Arabidopsis thaliana At2g29580, Zinc finger CCCH domain-containing protein 25

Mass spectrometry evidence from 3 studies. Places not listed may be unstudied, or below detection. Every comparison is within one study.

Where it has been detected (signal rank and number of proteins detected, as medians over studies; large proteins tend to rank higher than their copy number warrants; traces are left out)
- seedling — #3600 of 5800 (1 study)
- whole plant — #6100 of 10000 (1 study)

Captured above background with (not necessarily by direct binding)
- ACINUS-VENUS-TurboID pull-down vs YFP-TurboID control pull-down, in anti-GFP pull-downs from total extracts of 10-day-old Arabidopsis thaliana seedlings: 2.2× (n=3)
- ACINUS-VENUS-TurboID pull-down vs YFP-TurboID control pull-down, in anti-GFP pull-downs from nucleus-enriched extracts of 10-day-old Arabidopsis thaliana seedlings: quantified only in ACINUS bait (n=3)